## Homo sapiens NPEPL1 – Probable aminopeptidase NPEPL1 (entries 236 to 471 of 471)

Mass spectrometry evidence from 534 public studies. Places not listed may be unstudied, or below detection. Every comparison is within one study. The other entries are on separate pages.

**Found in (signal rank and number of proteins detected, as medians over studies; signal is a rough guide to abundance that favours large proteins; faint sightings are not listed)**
  pleura: #3100 of 5500 (1 study)
  astrocytes (Homo sapiens with Severe acute respiratory syndrome coronavirus 2): #3100 of 5600 (1 study)
  foreskin fibroblasts: #2800 of 4800 (1 study)
  HAP1 cells: #3600 of 7600 (5 studies, 2700 to 4000)
  22Rv1 cells: #3200 of 6000 (4 studies, 2600 to 4800)
  peripheral blood mononuclear cells: #3200 of 5900 (5 studies, 1300 to 3500)
  intestinal epithelial cell monolayers: #3000 of 5500 (1 study)
  H441 cells: #3600 of 7700 (2 studies, 2900 to 4300)
  articular chondrocytes: #3500 of 7200 (1 study)
  patient-derived glioblastoma cells: #2700 of 4100 (1 study)
  pancreatic neuroendocrine neoplasm: #3500 of 7000 (1 study)
  SK-MEL-28 cells: #4300 of 11000 (1 study)
  occipital artery: #2700 of 4200 (1 study)
  macrophages: #2600 of 3900 (1 study)
  iPSC-derived myoblasts: #3200 of 5700 (1 study)
  esophagus: #3200 of 6000 (1 study)
  temporal artery: #2700 of 4200 (1 study)
  mature monocyte-derived dendritic cells (Homo sapiens with human herpesvirus 2): #2600 of 3800 (1 study)
  A549-hACE2 cells (Homo sapiens with Severe acute respiratory syndrome coronavirus 2): #3400 of 6700 (1 study)
  choroid plexus organoids: #3300 of 6300 (1 study)
  HMC3 cells: #3800 of 8100 (2 studies, 2600 to 5000)
  astrocytes (Homo sapiens with Human immunodeficiency virus 1 with Severe acute respiratory syndrome coronavirus 2): #3200 of 5600 (1 study)
  DKFZ-BT66 cells: #3200 of 5700 (1 study)
  HFF-1 cells: #3600 of 7200 (2 studies, 3400 to 3800)
  liver metastasis: #3600 of 7000 (1 study)
  SiHa cells (Homo sapiens with Human papillomavirus type 16): #2700 of 3900 (1 study)
  peripheral blood leukemia cells: #3200 of 5700 (2 studies, 3200 to 3300)
  SUM159PT cells: #3500 of 6400 (1 study)
  glioblastoma cells: #3700 of 7200 (3 studies, 1300 to 4300)
  endometrium: #2700 of 4000 (1 study)
  RKO cells: #3700 of 7300 (2 studies, 3000 to 4400)
  thyroid gland: #2800 of 4100 (2 studies, 2700 to 2900)
  colon: #3000 of 4600 (4 studies, 1800 to 3100)
  jejunal mucosa: #3500 of 6400 (1 study)
  keratinocytes: #3000 of 4600 (2 studies, 2800 to 3200)
  LNCaP cells: #3500 of 6400 (2 studies, 2800 to 4300)
  OECM-1 cells: #3600 of 6700 (1 study)
  EGI-1 cells: #3400 of 5800 (1 study)
  fibroblasts: #3100 of 4700 (3 studies, 1600 to 4200)
  iPSC-derived microglia: #3700 of 6700 (2 studies, 2800 to 4600)
  anterior lens capsule: #3300 of 5500 (1 study)
  TT cells: #4100 of 8100 (1 study)
  RCC4 cells: #3600 of 6300 (1 study)
  granulosa cells: #3500 of 5700 (1 study)
  tonsil: #3300 of 5000 (1 study)
  A549 cells (Homo sapiens with Influenza B virus): #3400 of 5300 (1 study)
  prefrontal cortex: #4300 of 8500 (1 study)
  Ishikawa cells: #3800 of 6800 (1 study)
  MDA-MB-468 cells: #4300 of 8800 (2 studies, 4100 to 4600)
  metastatic pancreatic ductal adenocarcinoma tumor: #3900 of 7000 (1 study)
  memory T cells: #3500 of 5500 (1 study)
  AGS cells: #3400 of 5300 (3 studies, 3300 to 4200)
  iPSC-derived neurons: #4200 of 8100 (3 studies, 3100 to 4900)
  valve interstitial cells: #4100 of 7600 (1 study)
  PANC-1 cells: #4200 of 7800 (3 studies, 3400 to 5400)
  blastocyst: #3600 of 5800 (1 study)
  cancer-associated fibroblasts: #3900 of 6700 (2 studies, 2800 to 4900)
  SU.86.86 cells: #4200 of 7900 (1 study)
  A549-ACE2 cells (Homo sapiens with Severe acute respiratory syndrome coronavirus 2): #3600 of 5700 (1 study)
  KURAMOCHI cells: #3400 of 5100 (1 study)
  Merkel cell carcinoma xenograft tumor (Homo sapiens with Mus musculus): #4900 of 11000 (1 study)
  intestinal organoid monolayers (Homo sapiens with microbial community): #3800 of 6300 (1 study)
  A549-ACE2 cells (Homo sapiens with Severe acute respiratory syndrome-related coronavirus): #3600 of 5700 (1 study)
  craniopharyngioma: #3500 of 5300 (1 study)
  cerebral cortex: #3700 of 6100 (2 studies, 3600 to 3800)
  hepatocytes: #3400 of 5100 (1 study)
  A549-ACE2 cells: #3600 of 5700 (1 study)
  ME-1 cells: #3600 of 5800 (1 study)
  stem cell-derived cerebral organoids: #3600 of 5600 (1 study)
  Caco-2 cells (Homo sapiens with Severe acute respiratory syndrome coronavirus 2): #4200 of 7400 (1 study)
  SW1463 cells: #4500 of 8600 (1 study)
  HFF-1 cells (Homo sapiens with Human betaherpesvirus 5): #3500 of 5100 (1 study)
  induced pluripotent stem cells: #4300 of 7900 (7 studies, 2200 to 5500)
  A431 cells: #3900 of 6200 (2 studies, 2700 to 5100)
  SKM-1 cells: #3900 of 6000 (1 study)
  U937 cells: #3800 of 5800 (2 studies, 2900 to 4800)
  HFFF2 cells (Homo sapiens with Human betaherpesvirus 5): #4200 of 6800 (1 study)
  prostate cancer cells: #5000 of 9600 (1 study)
  aortic smooth muscle cells: #3700 of 5300 (1 study)
  U-87 MG cells: #4300 of 7400 (1 study)
  naive T cells: #3700 of 5400 (1 study)
  OCI-Ly1 cells: #4500 of 7900 (1 study)
  A549 cells (Homo sapiens with Human adenovirus C serotype 5): #3800 of 5600 (1 study)
  THP-1 macrophages: #3800 of 5500 (3 studies, 2200 to 3900)
  MFM223 and MDA-MB-231 cells: #4300 of 6900 (1 study)
  Calu-3 cells (Homo sapiens with Severe acute respiratory syndrome coronavirus 2): #4500 of 7400 (1 study)
  MV4-11 cells: #4800 of 8400 (2 studies, 4600 to 4900)
  Huh7 cells: #4900 of 9000 (4 studies, 1800 to 6000)
  MDA-MB-231 cells: #5000 of 9400 (3 studies, 4600 to 5200)
  U1 cells (Homo sapiens with Human immunodeficiency virus 1): #4200 of 6400 (1 study)
  iPSC-derived cardiomyocytes: #4900 of 8800 (2 studies, 2700 to 7200)
  Calu-3 cells: #4500 of 7400 (1 study)
  MD55A3 cells: #4600 of 7700 (1 study)
  MM1 cells: #4000 of 5900 (1 study)
  KM12 cells: #4400 of 6700 (1 study)
  enteroids: #4300 of 6300 (1 study)
  cultured cancer cells: #4900 of 8300 (1 study)
  NCI-H660 cells: #5300 of 9500 (1 study)
  MCF10A cells: #4700 of 7400 (3 studies, 4400 to 5500)
  cerebral organoids: #4200 of 6100 (1 study)
  LS180 cells: #5700 of 11000 (1 study)
  colon organoids: #4800 of 7500 (1 study)
  embryoid bodies: #5400 of 9000 (1 study)
  HFFF-TERT fibroblasts (Homo sapiens with human cytomegalovirus): #4800 of 7300 (1 study)
  cholangiocytes: #4900 of 7500 (1 study)
  SaOS-2 cells: #4800 of 7000 (1 study)
  IMR-90 cells: #4900 of 7500 (1 study)
  NCI-H929 cells: #5300 of 8500 (1 study)
  HT-29 cells: #5600 of 9400 (2 studies, 4900 to 6300)
  T-ALL cells: #5100 of 7500 (1 study)
  HEK293 cells: #5600 of 8700 (4 studies, 4800 to 6200)
  embryonic stem cells: #5800 of 9000 (3 studies, 3700 to 6000)
  HCT116 cells: #7000 of 11000 (1 study)

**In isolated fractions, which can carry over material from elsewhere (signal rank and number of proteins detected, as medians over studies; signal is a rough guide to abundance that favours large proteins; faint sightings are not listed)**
  LS1034 cells, culture medium: #780 of 5700 (1 study)
  MCF-7 cells, extracellular vesicles: #460 of 2000 (1 study)
  retina, lysis buffer extract: #700 of 4400 (1 study)
  mesenchymal stromal cells, extracellular vesicles: #500 of 2200 (1 study)
  angular gyrus, sarkosyl-insoluble fraction: #930 of 7500 (1 study)
  SW480 cells, culture medium: #780 of 5100 (1 study)
  retina, RIPA buffer extract: #1100 of 4600 (1 study)
  engineered vascular tissue, soluble extract: #1700 of 8100 (1 study)
  engineered vascular tissue, ECM-enriched extract (guanidine): #2100 of 7800 (1 study)

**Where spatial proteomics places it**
  cytosol: SGBS adipocytes, iNeurons, iPSC-CMs, A549 cells

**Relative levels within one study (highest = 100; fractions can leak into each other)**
  kidney cancer cell lines 100, autonomic ganglia cancer cell lines 95, biliary tract cancer cell lines 60, pleura cancer cell lines 56, down to soft tissue cancer cell lines 10
  MCF7 cells 100, LCC2 cells 36, HCC1954 cells 29, HCC70 cells 25, down to HCC1187 cells 13
  MCF7 cells 100, HCC1419 cells 97, CAL-51 cells 33, T47D cells 31, down to MDA-MB-157 cells 16
  HCC2157 cells 100, HCC1937 cells 53, MDA-MB-453 cells 45, SUM185PE cells 41, down to BT-549 cells 22
  Caki-2 cells 100, A-498 cells 46, ECRF24 cells 41, Caki-1 cells 7
  G-361 cells 100, SK-MEL-3 cells 68, A375 cells 67, SH-4 cells 66, down to SK-MEL-1 cells 32
  TALL-104 cells 100, DND-41 cells 86, ALL-SIL cells 82, HPB-ALL cells 73, down to MOLT-3 cells 6
  KYSE-270 cells 100, COR-L24 cells 80, TT cells 47, SU.86.86 cells 37
  HUVEC 100, iPSC-derived endothelial cells 72, induced pluripotent stem cells 16
  SNU-182 cells 100, SNU-387 cells 59, HuH-1 cells 42, PH5CH hepatocytes 24, down to HLE cells 3
  MCF7 cells 100, NCI-H1975 cells 22, A431 cells 10, BLM cells 7, down to Jurkat cells 2
  colorectal cancer cell lines culture medium 100, pancreatic cancer cell lines culture medium 97, cancer-associated fibroblasts culture medium 68, lung cancer cell lines culture medium 58
  MIA PaCa-2 cells 100, SW1990 cells 56, AsPC-1 cells 56, PANC-1 cells 50, down to HPAC cells 10
  MCF7 cells 100, LNCaP cells 32, HEK293 cells 7, RKO cells 7, down to U2OS cells 4
  SNU-182 cells 100, SNU-387 cells 59, HuH-1 cells 42, PH5CH cells 23, down to HLE cells 3

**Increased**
  6 Gy irradiation (48 h) vs untreated, in PBRM1 knockout cells — human 1BR3-hTERT immortalized fibroblasts — 1.6-fold (n=2)
  actinomycin D + nutlin-3a vs untreated — human A549 lung carcinoma cells (lysate) — 5.2-fold (n=3)
  RTCB knockout vs non-targeting control, both pre-treated with interferon alpha — human A549 lung adenocarcinoma cells pre-treated with interferon alpha — 1.7-fold (n=4)
  bleomycin (60 ug/mL, 72 h) vs DMSO control — human A549 lung adenocarcinoma cells — 1.8-fold (n=5)
  cisplatin vs dimethylformamide vehicle — human A549 lung carcinoma cells — 2-fold (n=5)
  term vs second trimester gestation — extracellular vesicles isolated from human amniotic fluid — 2.4-fold (n=6)
  osteogenic induction for 14 days vs growth medium (day 0), control shRNA cells — human ASC/TERT1 adipose-derived mesenchymal stem cells carrying a control shRNA vector — 1.7-fold (n=3)
  c9+FTLD-TDP vs healthy control — brain tissue from human donors — 1.5-fold (n=10)
  100 µM paraquat (24 h) vs untreated — primary human brain microvascular endothelial cells expanded in culture — 1.6-fold (n=3)
  Torin vs DMSO — cultured human cells (FamC set) — 1.3-fold (n=4)
  embryoid body differentiation vs undifferentiated stem cells — embryoid bodies differentiated from human HS980 embryonic stem cells vs human HS980 embryonic stem cells — 1.4-fold (n=3)
  cerebral amyloid angiopathy vs non-demented controls (Braak 0-3) — frontal cortex tissue homogenates from human donors — 1.5-fold (n=5)
  YRDC knockdown vs control knockdown, both in high threonine medium — human GSC456 glioblastoma stem cells — 1.5-fold (n=4)
  gefitinib-resistant HCC827/GR vs parental HCC827 — human HCC827 lung adenocarcinoma cells — 3.8-fold (n=3)
  HNF4A DNA-binding domain deletion vs wild type, at day 16 — immature hepatocytes (day 16 of differentiation) derived from human embryonic stem cells — 1.8-fold (n=4)
  PHD2 and GSTP1 double knockout vs control — human HT29 colorectal cancer cells — 1.7-fold (n=3)
  replicative senescent vs proliferative — NP-40-insoluble fraction of human IMR90 lung fibroblasts — 1.6-fold (n=4)
  replicative senescent vs proliferative, both ATP-supplemented — NP-40-insoluble fraction of human IMR90 lung fibroblasts — 1.8-fold (n=4)
  serum starvation (0.01% FBS, 1 day) vs complete medium — proliferative early-passage human IMR90 lung fibroblasts — 2.3-fold (n=3)
  induced hepatocytes vs iPSCs, both control — induced hepatocytes differentiated from human iPSCs in culture vs human induced pluripotent stem cells — 1.8-fold (n=5)
  Ngn2-induced neurons (18 days) vs hiPSCs — human hiPSC-derived Ngn2-induced neurons vs human hiPSCs — 3.9-fold (n=2)
  iPSC-derived endothelial cells (day 21) vs undifferentiated iPSCs — human iPSC-derived endothelial cells vs human induced pluripotent stem cells — 4.7-fold (n=3)
  day 17 of differentiation vs day 0 — human induced pluripotent stem cells differentiated into keratinocytes in culture — 2.2-fold (n=5)
  apical-out suspension culture vs Matrigel culture, both in differentiation medium for 6 days — human jejunal enteroids derived from adult stem cells — 2-fold (n=4)
  chronic BRAF-inhibitor resistant vs parental, both DMSO-treated — human K029A melanoma cells — 1.3-fold (n=3)
  differentiation day 1 (24 h) vs proliferating myoblasts (day -1) — immortalized human KM155C25 skeletal muscle satellite cells — 1.3-fold (n=3)
  differentiation day 2 (48 h) vs proliferating myoblasts (day -1) — immortalized human KM155C25 skeletal muscle satellite cells — 1.6-fold (n=3)
  differentiation day 3 (72 h) vs proliferating myoblasts (day -1) — immortalized human KM155C25 skeletal muscle satellite cells — 1.8-fold (n=3)
  differentiation day 4 (96 h) vs proliferating myoblasts (day -1) — immortalized human KM155C25 skeletal muscle satellite cells — 2-fold (n=3)
  lymphocyte-rich hepatocellular carcinoma vs adjacent normal tissue — formalin-fixed paraffin-embedded liver tissue from patients with hepatocellular carcinoma — 1.8-fold (n=13)
  tamoxifen-resistant (TAMR) cells with 4-hydroxytamoxifen vs parental cells in normal medium — human MCF7 breast cancer cells — 1.6-fold (n=3)
  cisplatin-resistant vs cisplatin-sensitive — human MDA-MB-231 triple-negative breast cancer cells — 1.6-fold (n=3)
  cisplatin-resistant vs cisplatin-sensitive — human MDA-MB-231 triple-negative breast cancer cells — 1.8-fold (n=3)
  palbociclib (7 days) vs DMSO, in serum-containing medium — human MDA-MB-231 breast cancer cells — 1.9-fold (n=2)
  palbociclib (7 days) vs DMSO, serum-free medium for the last 24 h — human MDA-MB-231 breast cancer cells — 1.8-fold (n=3)
  palbociclib (7 days) vs DMSO — serum-free culture medium of human MDA-MB-231 breast cancer cells — 1.7-fold (n=3)
  DOT1L inhibitor plus EZH2 inhibitor vs DMSO — human OCI-Ly18 diffuse large B cell lymphoma cells — 1.6-fold (n=4)
  DOT1L inhibitor plus EZH2 inhibitor vs DMSO — human OCI-Ly8 diffuse large B cell lymphoma cells — 1.7-fold (n=4)
  RMC-7977 (168 h) vs DMSO — human PANC-1 pancreatic cancer cells — 2.5-fold (n=3)
  500 nM brequinar (7 days) vs DMSO — human PaTu-8902 pancreatic cancer cells — 1.5-fold (n=3)
  5 uM brequinar (7 days) vs DMSO — human PaTu-8902 pancreatic cancer cells — 2.6-fold (n=3)
  day 8 vs day 0 of neuronal induction, 2D culture — human ReNcell neural stem cells differentiated into neurons — 2.1-fold (n=2)
  day 18 vs day 0 of neuronal induction, 2D culture — human ReNcell neural stem cells differentiated into neurons — 2-fold (n=2)
  palbociclib 6 days vs 2 days — human RPE1 cells arrested in G1 with palbociclib — 1.5-fold (n=3)
  SW620 vs SW480 cells — human SW620 colorectal adenocarcinoma cells vs human SW480 colorectal adenocarcinoma cells — 1.3-fold (n=3)
  early-onset Alzheimer's disease vs age-matched cognitively unimpaired younger controls — post-mortem middle temporal lobe grey matter from human donors — 1.5-fold (n=11)
  PMA-differentiated M0 macrophages vs undifferentiated THP-1 monocytes — PMA-differentiated human THP-1 macrophages vs human THP-1 cells — 3.4-fold (n=3)
  temozolomide for 6 days vs untreated — human U251 glioblastoma cells under continuous temozolomide treatment — 1.5-fold (n=5)

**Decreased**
  BRAF-inhibitor-resistant A375R vs parental A375, both DMSO-treated — BRAF-inhibitor-resistant human A375R melanoma cells selected with PLX4032 vs human A375 melanoma cells — 2.1-fold (n=4)
  EBV infection (2 days) vs uninfected — primary B cells isolated from human peripheral blood and cultured — 1.6-fold (n=3)
  EBV infection (4 days) vs uninfected — primary B cells isolated from human peripheral blood and cultured — 1.9-fold (n=3)
  EBV infection (7 days) vs uninfected — primary B cells isolated from human peripheral blood and cultured — 1.8-fold (n=3)
  adipogenic differentiation (14 days) vs undifferentiated — human bone marrow-derived mesenchymal stromal cells expanded in culture — 3.2-fold (n=5)
  development group (neonates and infants) vs children and adults — brain microvessels isolated from post-mortem human cortex — 3.6-fold (n=10)
  96 h after BCR stimulation vs before stimulation — primary chronic lymphocytic leukemia B cells from peripheral blood of patients, cultured ex vivo — 1.8-fold (n=6)
  cortical organoids (IDMA medium) vs undifferentiated iPSCs — 10-week cortical organoids differentiated from human induced pluripotent stem cells vs human induced pluripotent stem cells (UCLiOO017-A-1 line) — quantified only in iPSC (n=3)
  120 days of differentiation vs undifferentiated stem cells — human neocortex-derived neuroepithelial stem cell cultures — 3.9-fold (n=2)
  BRG1 knockout after 8 months vs early time point — human HCT116 colorectal cancer cells — 1.4-fold (n=2)
  PNPLA3-I148M vs wild-type PNPLA3 — human Hep3B hepatoma cells with endogenous PNPLA3 (HiBiT-tagged) — 1.3-fold (n=8)
  serum-free substitute vs fetal bovine serum at seeding, 2 weeks culture — 3D spheroids of primary human hepatocytes — quantified only in FBS week 2 (n=4)
  narciclasine (24 h) vs DMSO — human HMC3 microglial cells — 2.7-fold (n=3)
  Torin2 (24 h) vs DMSO — human HMC3 microglial cells — 2.3-fold (n=3)
  day 6 vs day 0 of neuronal differentiation — H9 human embryonic stem cells differentiating into induced neurons by NGN2 induction — 1.7-fold (n=2)
  day 8 vs day 0 of neuronal differentiation — H9 human embryonic stem cells differentiating into induced neurons by NGN2 induction — 1.9-fold (n=2)
  day 10 vs day 0 of neuronal differentiation — H9 human embryonic stem cells differentiating into induced neurons by NGN2 induction — 2.6-fold (n=2)
  day 12 vs day 0 of neuronal differentiation — H9 human embryonic stem cells differentiating into induced neurons by NGN2 induction — 3.2-fold (n=2)
  iPSC 201B7 vs parental dermal fibroblasts — human induced pluripotent stem cells 201B7 vs human dermal fibroblasts HDF1388 in culture — 1.9-fold (n=3)
  lesional psoriasis skin vs healthy control skin — laser-microdissected inner epidermis (excluding stratum corneum) of human skin biopsies — 1.5-fold (n=8)
  day 3 of neuronal differentiation vs undifferentiated iPSCs — human KOLF2.1J iPSCs differentiated into neurons in culture — 2.8-fold (n=5)
  day 7 of neuronal differentiation vs undifferentiated iPSCs — human KOLF2.1J iPSCs differentiated into neurons in culture — 2.9-fold (n=5)
  day 10 of neuronal differentiation vs undifferentiated iPSCs — human KOLF2.1J iPSCs differentiated into neurons in culture — 2.1-fold (n=5)
  day 21 of neuronal differentiation vs undifferentiated iPSCs — human KOLF2.1J iPSCs differentiated into neurons in culture — 1.6-fold (n=5)
  day 4 of differentiation vs day 0 iPSCs — human Ff-I01 iPSCs differentiated into hepatocyte-like cells in 2D culture — 1.7-fold (n=2)
  day 11 of differentiation vs day 0 iPSCs — human Ff-I01 iPSCs differentiated into hepatocyte-like cells in 2D culture — 1.4-fold (n=3)
  day 13 of differentiation vs day 0 iPSCs — human Ff-I01 iPSCs differentiated into hepatocyte-like cells in 2D culture — 1.5-fold (n=3)
  day 17 of differentiation vs day 0 iPSCs — human Ff-I01 iPSCs differentiated into hepatocyte-like cells in 2D culture — 2.2-fold (n=2)
  LNCaP prostate cancer cells vs benign RWPE-1 cells, both in MEM — human LNCaP prostate cancer cells vs human RWPE-1 benign prostate epithelial cells — 1.6-fold (n=3)
  large cell neuroendocrine carcinoma vs adenocarcinoma — early-stage non-small cell lung cancer tumours — 1.4-fold (n=10)
  M1 macrophages vs monocytes — monocyte-derived myeloid cells from healthy human blood donors vs monocytes from healthy human blood donors — 2.5-fold (n=3)
  48 h after enzymatic dissociation vs undissociated monolayer — human induced pluripotent stem cell-derived retinal pigment epithelium monolayers — 1.5-fold (n=3)
  7 days after wounding vs 1 day after wounding — full-thickness skin biopsies from leg wounds of healthy older adults — 1.5-fold (n=14)
  leiomyosarcoma vs undifferentiated pleomorphic sarcoma — formalin-fixed paraffin-embedded soft tissue sarcoma tumours from patients — 1.6-fold (n=10)
  synovial sarcoma vs undifferentiated pleomorphic sarcoma — formalin-fixed paraffin-embedded soft tissue sarcoma tumours from patients — 1.9-fold (n=8)
  reconditioning with whole blood vs decellularized — tissue-engineered human veins — 2.1-fold (n=15)

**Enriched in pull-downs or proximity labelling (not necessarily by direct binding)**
  TwinStrep-CCT1 pull-down vs mock translation — StrepTactin pull-downs from in vitro translation reactions in rabbit reticulocyte lysate — quantified only in CCT1 bait (n=3)

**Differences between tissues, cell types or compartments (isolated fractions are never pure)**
  density fraction 4 (endo-lysosomal-enriched EVs) vs fraction 1 (plasma membrane-enriched EVs) — extracellular vesicles isolated by density gradient from postmortem brain tissue of individuals with Alzheimer's disease — 2.2-fold lower (n=8)
  CAF secretome vs colorectal cancer cell secretome — Homo sapiens culture medium — 1.4-fold lower (n=9)
  nucleus vs cytosol, resting cells — Homo sapiens CD4+ T cells — 3.7-fold lower (n=3)
  membrane/organelle fraction vs cytosol, resting cells — Homo sapiens CD4+ T cells — 1.8-fold lower (n=3)
  exomeres vs extracellular vesicle pellet, 2D culture — conditioned medium of human DiFi colorectal cancer cells — 9.7-fold higher (n=3)
  supermeres vs extracellular vesicle pellet, 2D culture — conditioned medium of human DiFi colorectal cancer cells — 13-fold higher (n=3)
  FOXJ1-positive vs FOXJ1-negative epithelium — laser-microdissected epithelial cells from human fallopian tube lesions and high-grade serous carcinoma — 2.1-fold higher (n=25)
  immortalized HCMEC/D3 cells vs primary HBMVEC — Homo sapiens — 1.5-fold lower (n=3)
  HepG2 cells vs PH5CH hepatocytes — Homo sapiens — quantified only in PH5CH (n=3)
  HLE cells vs PH5CH hepatocytes — Homo sapiens — 7.9-fold lower (n=3)
  HUVECs vs iPSCs — Homo sapiens — 6-fold higher (n=3)
  MCF-7 vs HEK293 cells — Homo sapiens — 46-fold higher (n=3)
  type 2 vs type 1 fibres, before training — Homo sapiens — 1.5-fold higher (n=4)